# MRPS26 (mitochondrial ribosomal protein S26), Equus caballus

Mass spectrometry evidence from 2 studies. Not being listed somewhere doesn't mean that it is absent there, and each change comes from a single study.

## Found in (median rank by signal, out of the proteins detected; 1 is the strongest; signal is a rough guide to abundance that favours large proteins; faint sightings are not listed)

* left ventricle; #1500 of 4500 (1 study)
* right ventricle; #1600 of 4600 (1 study)
* right atrium; #1700 of 4800 (1 study)
* left atrium; #1500 of 3500 (2 studies, 1300 to 1700)